Os07g0435300 – Os07g0435300 protein, Oryza sativa

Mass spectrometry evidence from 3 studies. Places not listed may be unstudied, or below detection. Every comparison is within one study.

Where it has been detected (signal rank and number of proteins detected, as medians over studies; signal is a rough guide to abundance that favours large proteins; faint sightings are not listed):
- shoot (Oryza sativa with Rhizoctonia solani)  no. 380 of 4300 (1 study)
- shoot  no. 410 of 4300 (1 study)
- seedling  no. 630 of 4200 (1 study)

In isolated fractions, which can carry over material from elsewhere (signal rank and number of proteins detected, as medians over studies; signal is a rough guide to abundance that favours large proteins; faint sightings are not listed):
- chloroplasts, membranes  no. 32 of 440 (1 study)
- shoot, extracellular vesicles (Oryza sativa with Rhizoctonia solani)  no. 170 of 3300 (1 study)
- shoot, extracellular vesicles  no. 310 of 3900 (1 study)